Title: Homo sapiens PFN1, Profilin-1 [P07737] (entries 1 to 274 of 1644)

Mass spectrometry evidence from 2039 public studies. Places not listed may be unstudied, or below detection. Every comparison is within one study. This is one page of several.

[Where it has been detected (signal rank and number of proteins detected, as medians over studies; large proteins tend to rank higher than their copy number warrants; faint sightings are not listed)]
  MFM223 and MDA-MB-231 cells  no. 4 of 6900 (1 study)
  mature monocyte-derived dendritic cells  no. 3 of 3800 (1 study)
  HEK293 Flp-In cells  no. 5 of 8400 (1 study)
  CD8+ T cell clones  no. 3 of 2800 (1 study)
  olfactory neuroepithelial cells  no. 4 of 2900 (1 study)
  Hep3B2.1-7 cells  no. 6 of 6600 (1 study)
  monocyte-derived mature dendritic cells  no. 5 of 3900 (1 study)
  leukemic stem/progenitor cells  no. 8 of 7800 (1 study)
  BLM cells  no. 8 of 7700 (1 study)
  monocyte-derived mature dendritic cells (Homo sapiens with Human alphaherpesvirus 2)  no. 6 of 3900 (1 study)
  A2780 cells  no. 8 of 6100 (4 studies, 4 to 11)
  HMy2.C1R cells  no. 9 of 7700 (1 study)
  Flp-In 293 cells  no. 9 of 7700 (1 study)
  A375R cells  no. 8 of 5600 (1 study)
  mobilized peripheral blood CD34+ cells  no. 10 of 8300 (1 study)
  monocyte-derived mature dendritic cells (Homo sapiens with Human alphaherpesvirus 1)  no. 7 of 3900 (1 study)
  mature monocyte-derived dendritic cells (Homo sapiens with human herpesvirus 1)  no. 7 of 3800 (1 study)
  colon cancer cells  no. 9 of 6100 (1 study)
  cholangiocytes  no. 10 of 7500 (1 study)
  microglia  no. 10 of 7200 (1 study)
  DU145 cells  no. 10 of 6200 (2 studies, 9 to 10)
  iPSC-derived endothelial cells  no. 10 of 6700 (1 study)
  LP-1 cells  no. 11 of 8100 (1 study)
  OPM-2 cells  no. 11 of 8100 (1 study)
  CaOV3 cells  no. 9 of 5000 (1 study)
  mature monocyte-derived dendritic cells (Homo sapiens with human herpesvirus 2)  no. 8 of 3800 (1 study)
  ES-2 cells  no. 9 of 4800 (1 study)
  cardiac endothelial cells  no. 12 of 8400 (1 study)
  B-ALL cells  no. 6 of 1800 (1 study)
  liver metastasis  no. 12 of 7000 (1 study)
  platelets  no. 8 of 3100 (7 studies, 2 to 28)
  iPSC-derived microglia  no. 10 of 4800 (4 studies, 6 to 26)
  T cells  no. 9 of 3700 (7 studies, 2 to 40)
  SNU-387 cells  no. 12 of 6300 (2 studies, 11 to 13)
  lung endothelial cells  no. 14 of 8500 (1 study)
  kidney endothelial cells  no. 14 of 8500 (1 study)
  liver endothelial cells  no. 14 of 8400 (1 study)
  blood outgrowth endothelial cells  no. 14 of 8300 (1 study)
  VL-17A cells  no. 12 of 6100 (1 study)
  peripheral blood mononuclear cells  no. 12 of 5900 (5 studies, 7 to 660)
  HMEC-1 cells  no. 9 of 3300 (1 study)
  HCC1937 cells  no. 10 of 4100 (1 study)
  MDA-MB-415 cells  no. 10 of 4000 (1 study)
  iPSC-derived midbrain progenitor cells  no. 13 of 6700 (1 study)
  brain endothelial cells  no. 15 of 8500 (1 study)
  iPSC-derived cardiomyocyte differentiation culture  no. 11 of 4400 (1 study)
  AC16 cells  no. 14 of 6500 (2 studies, 7 to 20)
  KURAMOCHI cells  no. 12 of 5100 (1 study)
  OVSAHO cells  no. 12 of 5000 (1 study)
  MUTZ-3 cells  no. 11 of 4200 (1 study)
  umbilical cord blood  no. 8 of 2200 (1 study)
  intermediate monocytes  no. 11 of 4100 (1 study)
  HGEK-16 gingival keratinocytes (Homo sapiens with Aggregatibacter aphrophilus with Aggregatibacter actinomycetemcomitans)  no. 10 of 3300 (1 study)
  HGEK-16 gingival keratinocytes (Homo sapiens with Aggregatibacter actinomycetemcomitans)  no. 10 of 3300 (1 study)
  hCMEC/D3 cells  no. 13 of 5500 (2 studies, 6 to 20)
  MV4-11 cells  no. 14 of 6300 (6 studies, 10 to 73)
  lymphoma cell lines  no. 17 of 9100 (1 study)
  chronic lymphocytic leukemia cells  no. 11 of 3800 (3 studies, 8 to 43)
  IGROV1 cells  no. 13 of 5200 (1 study)
  NCI-H660 cells  no. 18 of 9500 (1 study)
  SK-MEL-147 cells  no. 17 of 8000 (1 study)
  SW1990 cells  no. 16 of 7000 (1 study)
  MEG-01 cells  no. 16 of 7300 (2 studies, 16 to 17)
  IMR-90 cells  no. 17 of 7500 (1 study)
  induced regulatory T cells  no. 12 of 3500 (1 study)
  JHOC-5 cells  no. 17 of 6900 (2 studies, 9 to 25)
  HUVEC-CS cells  no. 16 of 5900 (1 study)
  HGEK-16 gingival keratinocytes (Homo sapiens with Aggregatibacter aphrophilus)  no. 12 of 3300 (1 study)
  ChiPS4 cells  no. 13 of 3900 (1 study)
  neuroepithelial stem cells  no. 12 of 3200 (1 study)
  trophectoderm-like cells  no. 20 of 8600 (1 study)
  blood platelets  no. 11 of 2600 (4 studies, 5 to 15)
  HMC3 cells  no. 20 of 8100 (2 studies, 19 to 20)
  naive T cells  no. 16 of 5400 (1 study)
  pancreatic cancer cell lines  no. 13 of 3500 (1 study)
  teratoma  no. 13 of 3400 (1 study)
  endometrium  no. 14 of 4000 (1 study)
  cultured breast cell line  no. 19 of 6900 (1 study)
  SNU-423 cells  no. 19 of 6600 (1 study)
  PANC-1 and stellate cell co-culture  no. 11 of 2200 (1 study)
  jejunal mucosa  no. 19 of 6400 (1 study)
  memory T cells  no. 18 of 5500 (1 study)
  OCI-AML3 cells  no. 16 of 4300 (3 studies, 7 to 38)
  OVCAR-8 cells  no. 19 of 6000 (3 studies, 10 to 56)
  SET-2 cells  no. 19 of 5900 (1 study)
  pluripotent stem cells  no. 19 of 5600 (1 study)
  jejunal enterocytes  no. 20 of 6200 (1 study)
  mammary xenograft tumor (Homo sapiens with Mus musculus)  no. 23 of 8100 (1 study)
  HFF-1 cells  no. 18 of 4700 (4 studies, 6 to 58)
  umbilical vein endothelial cells  no. 16 of 4100 (6 studies, 8 to 68)
  LOUCY cells  no. 16 of 3600 (1 study)
  HUVEC  no. 21 of 6000 (7 studies, 10 to 120)
  NCI-H2030 cells  no. 20 of 5600 (2 studies, 17 to 24)
  HSB-2 cells  no. 16 of 3300 (1 study)
  gingival fibroblasts (Homo sapiens with Human alphaherpesvirus 1)  no. 20 of 5200 (1 study)
  naive B cells  no. 16 of 3300 (2 studies, 10 to 22)
  neutrophils  no. 15 of 2900 (5 studies, 10 to 20)
  SW620 cells  no. 20 of 5000 (6 studies, 12 to 64)
  THP-1 cells (Homo sapiens with Semliki Forest virus)  no. 20 of 4900 (1 study)
  NIH:OVCAR-3 cells  no. 20 of 4900 (1 study)
  HGEK-16 gingival keratinocytes  no. 16 of 3100 (1 study)
  activated CD4+ T cells  no. 17 of 3400 (1 study)
  double-positive cells  no. 22 of 5800 (1 study)
  jejunal enteroids  no. 24 of 6700 (1 study)
  MDA-MB-231-LM2 cells  no. 22 of 5600 (1 study)
  endothelial colony forming cells  no. 27 of 8300 (1 study)
  hTERT RPE-1 cells  no. 25 of 7100 (3 studies, 15 to 100)
  regulatory T cells  no. 17 of 3100 (1 study)
  CD8+ T cells  no. 14 of 2100 (5 studies, 10 to 28)
  KM12SM cells  no. 25 of 6700 (1 study)
  LPS141 cells  no. 25 of 6600 (1 study)
  Jurkat cells  no. 22 of 5000 (20 studies, middle half 11 to 39)
  conventional CD4+ T cells  no. 17 of 3000 (1 study)
  CD4+CCR6+ T cells  no. 22 of 5000 (1 study)
  cytotrophoblast progenitor cells  no. 17 of 2900 (1 study)
  HPB-ALL cells  no. 18 of 3200 (1 study)
  A1847 cells  no. 21 of 4400 (1 study)
  SD-1 cells  no. 24 of 5700 (1 study)
  circulating osteoprogenitor cells  no. 17 of 2900 (1 study)
  monocytes (Homo sapiens with Zika virus)  no. 17 of 2800 (1 study)
  CD3+ T cells  no. 18 of 3100 (1 study)
  lung microvascular endothelial cells  no. 22 of 4600 (1 study)
  monocyte-derived dendritic cells  no. 15 of 2100 (1 study)
  H1299 cells  no. 28 of 7300 (3 studies, 14 to 32)
  AGS cells  no. 24 of 5300 (3 studies, 14 to 25)
  OCI-AML2 cells  no. 24 of 5200 (2 studies, 9 to 39)
  CD34+ hematopoietic stem/progenitor cells  no. 28 of 7000 (1 study)
  HT-1080 cells  no. 24 of 5000 (5 studies, 20 to 110)
  LX-2 cells  no. 29 of 7300 (2 studies, 18 to 40)
  AML blasts  no. 26 of 5800 (2 studies, 2 to 50)
  U1 cells (Homo sapiens with Human immunodeficiency virus 1)  no. 28 of 6400 (1 study)
  PSN1 cells  no. 33 of 8900 (1 study)
  monocytes  no. 19 of 2900 (4 studies, 11 to 59)
  WM239A cells  no. 30 of 7200 (1 study)
  dermal fibroblasts  no. 26 of 5300 (10 studies, middle half 14 to 48)
  prostate cancer organoids  no. 30 of 7100 (1 study)
  bone marrow mesenchymal progenitor cells  no. 21 of 3500 (1 study)
  cardiac organoids  no. 26 of 5200 (2 studies, 23 to 29)
  limbal epithelial stem cells  no. 23 of 4100 (1 study)
  EA.hy926 cells  no. 32 of 7900 (2 studies, 25 to 39)
  epidermis of skin equivalent  no. 22 of 3700 (1 study)
  SK-HEP-1 cells  no. 22 of 3600 (1 study)
  Huh-7 Lunet cells  no. 19 of 2700 (1 study)
  coronary artery endothelial cells  no. 23 of 3900 (4 studies, 13 to 380)
  spleen  no. 21 of 3200 (1 study)
  blood neutrophils  no. 22 of 3500 (10 studies, middle half 17 to 54)
  KM12C cells  no. 31 of 6800 (1 study)
  HFF-1 cells (Homo sapiens with Monkeypox virus)  no. 21 of 3000 (1 study)
  QBI-293 cells  no. 32 of 7000 (1 study)
  bone marrow leukemic blasts  no. 18 of 2200 (1 study)
  THP-1 cells  no. 26 of 4400 (20 studies, middle half 18 to 50)
  NCI-H1975 cells  no. 29 of 5500 (2 studies, 10 to 48)
  HEL cells  no. 29 of 5500 (1 study)
  MIA PaCa-2 cells  no. 28 of 5100 (13 studies, middle half 21 to 58)
  MOLT-16 cells  no. 23 of 3400 (1 study)
  PANC-1 cells  no. 24 of 3800 (10 studies, middle half 16 to 36)
  BJ fibroblasts  no. 20 of 2500 (1 study)
  Panc 10.05 cells  no. 30 of 5500 (1 study)
  LM2 cells  no. 35 of 7400 (1 study)
  T24 cells  no. 27 of 4400 (4 studies, 14 to 68)
  dental pulp stem cells  no. 27 of 4400 (1 study)
  ACHN cells  no. 24 of 3400 (1 study)
  white blood cells  no. 19 of 2100 (2 studies, 3 to 35)
  CCRF-CEM cells  no. 25 of 3600 (1 study)
  choroid plexus organoids  no. 33 of 6300 (1 study)
  pancreatic stellate cells  no. 22 of 2600 (2 studies, 5 to 38)
  MM.1S cells  no. 32 of 5600 (8 studies, middle half 15 to 62)
  A375 cells  no. 32 of 5600 (16 studies, middle half 18 to 42)
  blastocyst  no. 32 of 5800 (1 study)
  KGN cells  no. 27 of 4100 (3 studies, 16 to 51)
  SW480 cells  no. 34 of 6500 (9 studies, middle half 20 to 130)
  AML cells  no. 32 of 5800 (4 studies, 22 to 75)
  rectal cancer  no. 27 of 4000 (1 study)
  143B cells  no. 29 of 4500 (1 study)
  SK-MEL-2 cells  no. 35 of 6600 (1 study)
  MD55A3 cells  no. 38 of 7700 (1 study)
  Merkel cell carcinoma xenograft tumor (Homo sapiens with Mus musculus)  no. 45 of 11000 (1 study)
  LS174T cells  no. 30 of 4700 (2 studies, 22 to 38)
  triple-negative breast cancer cells  no. 21 of 2300 (1 study)
  placenta barrier model  no. 37 of 7000 (1 study)
  HK-2 cells  no. 30 of 4600 (2 studies, 14 to 47)
  KARPAS-45 cells  no. 26 of 3400 (1 study)
  colon goblet cells  no. 37 of 6800 (1 study)
  HCA2 fibroblasts  no. 20 of 2000 (1 study)
  thymus  no. 25 of 3100 (1 study)
  Huh7 xenograft tumor (Homo sapiens with Mus musculus)  no. 30 of 4400 (1 study)
  skin organoid epidermis  no. 38 of 7100 (1 study)
  RCC4 cells  no. 36 of 6300 (1 study)
  keratinocytes  no. 29 of 4100 (6 studies, 12 to 160)
  trophectoderm stem cells  no. 25 of 3000 (1 study)
  UT-7 cells  no. 35 of 5900 (1 study)
  neurons  no. 35 of 5800 (1 study)
  BJ-5ta cells  no. 37 of 6400 (1 study)
  ECRF24 cells  no. 27 of 3300 (1 study)
  RS4;11 cells  no. 36 of 5800 (1 study)
  MelJuSo cells  no. 34 of 5000 (2 studies, 29 to 38)
  BeWo b30 cells  no. 30 of 4000 (1 study)
  H9 embryonic stem cells  no. 32 of 4600 (1 study)
  SK-N-BE(2)-C cells  no. 33 of 4700 (1 study)
  CD4+ T cells  no. 25 of 2700 (5 studies, 1 to 120)
  H441 cells  no. 42 of 7600 (3 studies, 21 to 160)
  dermal lymphatic endothelial cells  no. 33 of 4600 (1 study)
  P12-ICHIKAWA cells  no. 28 of 3300 (1 study)
  SK-OV-3 cells  no. 28 of 3400 (6 studies, 3 to 60)
  THP-1 cells (Homo sapiens with Mycobacterium marinum)  no. 27 of 3100 (1 study)
  OECM-1 cells  no. 40 of 6700 (1 study)
  intestinal organoid monolayers (Homo sapiens with microbial community)  no. 39 of 6300 (1 study)
  BT-474 cells  no. 38 of 5800 (4 studies, 21 to 80)
  alveolar type 2 epithelial cells  no. 25 of 2600 (1 study)
  SNU-C5 cells (Homo sapiens with Escherichia coli)  no. 47 of 9100 (1 study)
  thoracic aorta  no. 41 of 6800 (1 study)
  K562 cells  no. 38 of 5800 (23 studies, middle half 27 to 84)
  EGI-1 cells  no. 38 of 5800 (1 study)
  peripheral blood leukocytes  no. 32 of 4100 (1 study)
  germinal vesicle oocytes  no. 39 of 6000 (1 study)
  HepG2 cells  no. 38 of 5700 (22 studies, middle half 19 to 66)
  SNU-C5 cells  no. 45 of 8000 (1 study)
  neural stem cells  no. 46 of 8400 (2 studies, 24 to 69)
  telencephalic organoids  no. 39 of 5900 (1 study)
  SeAx cells  no. 30 of 3500 (1 study)
  HEL92.1.7 cells  no. 39 of 5800 (1 study)
  MCF10A cells  no. 30 of 3400 (11 studies, middle half 16 to 38)
  SH-SY5Y cells  no. 44 of 7100 (16 studies, middle half 34 to 170)
  DLD-1 cells  no. 32 of 3800 (9 studies, middle half 25 to 43)
  Huh7 cells (Homo sapiens with Poliovirus)  no. 22 of 1800 (1 study)
  aortic endothelial cells  no. 41 of 6100 (2 studies, 15 to 67)
  epithelial cells  no. 28 of 2900 (1 study)
  CD8+ CAR-T cells  no. 42 of 6400 (1 study)
  HBEC3-KT cells  no. 36 of 4600 (1 study)
  testicular peritubular cells  no. 27 of 2600 (2 studies, 20 to 34)
  OMM2.5 cells  no. 31 of 3400 (1 study)
  EOL-1 cells  no. 41 of 5900 (1 study)
  NT2 cells  no. 42 of 6100 (2 studies, 30 to 54)
  DAOY cells  no. 42 of 5900 (2 studies, 13 to 70)
  iPSC-derived midbrain dopaminergic neurons  no. 44 of 6800 (2 studies, 24 to 65)
  Huh7 cells (Homo sapiens with Zika virus)  no. 23 of 1800 (1 study)
  podocytes  no. 28 of 2700 (2 studies, 25 to 31)
  MDA-MB-231 cells  no. 35 of 4100 (40 studies, middle half 22 to 63)
  head and neck squamous cell carcinoma tumor  no. 53 of 9200 (1 study)
  RPTEC/TERT1 cells  no. 32 of 3300 (2 studies, 31 to 33)
  AsPC-1 cells  no. 35 of 4000 (3 studies, 34 to 46)
  pancreatic cancer cells  no. 44 of 6300 (3 studies, 11 to 150)
  cardiac fibroblasts  no. 32 of 3200 (2 studies, 30 to 33)
  Calu-3 cells (Homo sapiens with Severe acute respiratory syndrome coronavirus 2)  no. 48 of 7400 (4 studies, 13 to 170)
  iPSC-derived macrophages  no. 38 of 4500 (4 studies, 9 to 100)
  adipose-derived stem cells  no. 31 of 3100 (1 study)
  DKFZ-BT40 cells  no. 42 of 5600 (1 study)
  urinary bladder  no. 31 of 3100 (2 studies, 21 to 41)
  bone marrow stromal stem cells  no. 34 of 3700 (1 study)
  NT2-D1 cells  no. 39 of 4800 (1 study)
  2-cell embryo  no. 44 of 6100 (1 study)
  THP-1 macrophages  no. 32 of 3200 (11 studies, middle half 28 to 48)
  lymphoblastoid cells  no. 34 of 3600 (2 studies)
  PEER cells  no. 33 of 3400 (1 study)
  low-grade serous ovarian carcinoma cell lines  no. 42 of 5500 (1 study)
  iPSC-derived neural stem cells (Homo sapiens with Dengue virus)  no. 22 of 1500 (1 study)
  A549-ACE2 cells  no. 42 of 5400 (2 studies, 33 to 51)
  MRC-5 cells  no. 34 of 3500 (3 studies, 21 to 160)
  SiHa cells (Homo sapiens with Human papillomavirus type 16)  no. 36 of 3900 (1 study)
  ALL-SIL cells  no. 33 of 3300 (1 study)
  Caki-1 cells  no. 27 of 2200 (3 studies, 8 to 39)
  induced pluripotent stem cells  no. 48 of 7000 (20 studies, middle half 20 to 100)
  H292 cells  no. 24 of 1700 (1 study)
  iPSC-derived dopaminergic neurons  no. 55 of 8800 (1 study)
  PC-3 cells  no. 45 of 5800 (10 studies, middle half 27 to 88)
  JeKo-1 cells  no. 44 of 5500 (1 study)
  Ramos cells  no. 40 of 4500 (5 studies, 12 to 140)
  HEK293 cells  no. 44 of 5300 (54 studies, middle half 29 to 94)
  peripheral blood leukemia cells  no. 45 of 5600 (3 studies, 26 to 70)
  tonsil  no. 36 of 3600 (2 studies, 33 to 39)
  bone marrow  no. 38 of 3800 (2 studies, 7 to 68)
  HFFF-TERT fibroblasts (Homo sapiens with human cytomegalovirus)  no. 46 of 5800 (1 study)
  CD34+ bone marrow cells  no. 39 of 4100 (1 study)
  MOLT-4 cells  no. 46 of 5600 (2 studies, 36 to 55)